VIT_01s0011g02200 (Glutamine synthetase), Vitis vinifera

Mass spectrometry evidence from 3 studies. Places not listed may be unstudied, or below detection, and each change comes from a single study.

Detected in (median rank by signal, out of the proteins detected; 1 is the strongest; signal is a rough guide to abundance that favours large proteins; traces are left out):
leaf petiole (Vitis vinifera with Grapevine red blotch virus); no. 110 of 4000 (1 study)
berry skin; no. 69 of 1000 (1 study)
berry skin (Vitis vinifera with Vitis berlandieri with Vitis riparia); no. 71 of 1000 (1 study)
leaf petiole; no. 150 of 3900 (1 study)
young leaf (Vitis vinifera with Grapevine red blotch virus); no. 220 of 2400 (1 study)
young leaf; no. 250 of 2400 (1 study)
berry skin (Vitis vinifera with Vitis labrusca); no. 200 of 820 (1 study)
berry mesocarp; no. 370 of 1400 (1 study)
leaf (Vitis vinifera with Grapevine red blotch virus); no. 870 of 3000 (1 study)
leaf; no. 920 of 2900 (1 study)

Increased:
veraison vs pre-veraison — berry mesocarp of Niagara Rosada grapevine — 3-fold (n=3)
post-veraison vs pre-veraison — berry mesocarp of Niagara Rosada grapevine — 2.6-fold (n=3)